Equus caballus CD74 (CD74 molecule)

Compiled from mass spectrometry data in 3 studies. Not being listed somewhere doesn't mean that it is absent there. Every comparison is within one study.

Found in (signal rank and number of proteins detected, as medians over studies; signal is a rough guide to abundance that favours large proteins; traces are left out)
• left atrium — #1200 of 2500 (1 study)
• right atrium — #1800 of 3000 (1 study)
• left ventricle — #1800 of 2700 (1 study)
• superficial digital flexor tendon — #2400 of 4600 (1 study)
• deep digital flexor tendon — #2400 of 3900 (1 study)
• common digital extensor tendon — #2400 of 3800 (1 study)